**Endoplasmic reticulum resident protein 29 (Erp29), Mesocricetus auratus**

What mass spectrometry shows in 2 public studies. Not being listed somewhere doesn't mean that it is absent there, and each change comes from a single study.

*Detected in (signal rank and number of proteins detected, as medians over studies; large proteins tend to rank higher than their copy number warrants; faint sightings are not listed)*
• BHK-21 cells; #640 of 7000 (1 study)
• inferior colliculus; #1400 of 5000 (1 study)

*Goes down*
• hamster BHK-21 fibroblast cells | 4 °C cold exposure vs 37 °C | 1.7× (n=4)